Title: Serinc3 (Serine incorporator 3) in Rattus norvegicus

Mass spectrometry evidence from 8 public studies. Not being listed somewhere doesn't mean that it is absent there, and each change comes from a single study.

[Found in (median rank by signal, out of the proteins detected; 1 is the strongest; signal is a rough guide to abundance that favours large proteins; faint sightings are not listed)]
- INS-1E cells — #1800 of 10000 (1 study)
- bone marrow mesenchymal stromal cells — #4000 of 7300 (1 study)
- frontal cortex — #3900 of 6700 (1 study)
- hippocampus — #5200 of 8500 (2 studies, 4800 to 5500)
- neurointermediate lobe of pituitary — #4900 of 7400 (2 studies, 4800 to 5100)

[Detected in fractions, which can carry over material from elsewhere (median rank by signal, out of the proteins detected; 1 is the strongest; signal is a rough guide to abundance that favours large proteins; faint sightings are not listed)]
- INS-1E cells, membranes — #1200 of 9300 (1 study)
- INS-1E cells, nucleus — #1500 of 9300 (1 study)

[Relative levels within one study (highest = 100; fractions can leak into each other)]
- fractions of INS-1E cells: nucleus 100, membranes 84, whole 55, cytoplasm 38

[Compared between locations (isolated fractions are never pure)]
- nucleus vs total lysate [Rattus norvegicus INS-1E cells]: 1.5x higher (n=3)

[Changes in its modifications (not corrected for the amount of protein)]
- S367 and/or S371 phosphorylation (Q5U2V2): aripiprazole vs untreated [differentiated rat L6 myotubes]: 4.3x lower (n=4)